Rattus norvegicus Cemip hyaluronoglucosaminidase [D3ZWI0]

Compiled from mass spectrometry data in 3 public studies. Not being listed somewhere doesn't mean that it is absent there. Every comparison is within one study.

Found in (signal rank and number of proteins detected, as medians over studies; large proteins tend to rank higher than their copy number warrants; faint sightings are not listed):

* cardiac fibroblasts [rank 750 of 2800 (1 study)]

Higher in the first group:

* Tbx18 transduction vs GFP transduction, in neonatal rat ventricular myocytes in culture: 1.5x (n=5)

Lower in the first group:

* angiotumoroid (tumor cells plus microvascular fragments) vs microvascular fragment spheroid, in angiotumoroids of primary rat breast tumor cells co-cultured with adipose-derived microvascular fragments in low-attachment culture vs spheroids of rat adipose-derived microvascular fragments grown in low-attachment culture: quantified only in MVF spheroid (n=4)

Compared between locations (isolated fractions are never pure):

* cardiac fibroblasts vs cardiomyocytes, in Rattus norvegicus: quantified only in fibroblasts (n=3)